Title: ITGA3 (Integrin subunit alpha 3) in Chlorocebus sabaeus [A0A0D9QYT4]

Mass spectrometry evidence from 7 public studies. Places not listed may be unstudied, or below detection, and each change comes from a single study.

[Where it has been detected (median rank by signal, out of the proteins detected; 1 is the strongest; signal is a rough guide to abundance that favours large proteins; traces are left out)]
COS-7 cells [rank 350 of 7900 (1 study)]
Vero E6 cells [rank 330 of 5100 (2 studies, 260 to 400)]
Vero E6 cells (Chlorocebus sabaeus with Severe acute respiratory syndrome coronavirus 2) [rank 330 of 2900 (6 studies, 280 to 500)]